## Putative conserved secreted protein (A0A6B0USY6) in Ixodes ricinus

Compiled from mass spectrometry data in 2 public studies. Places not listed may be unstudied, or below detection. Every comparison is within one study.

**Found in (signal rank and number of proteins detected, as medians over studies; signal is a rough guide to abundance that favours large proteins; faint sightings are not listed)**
midgut — no. 270 of 800 (1 study)

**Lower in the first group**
two days of feeding vs unfed, in midgut of Ixodes ricinus nymphs: quantified only in unfed (n=3)
fully fed vs unfed, in midgut of Ixodes ricinus nymphs: quantified only in unfed (n=3)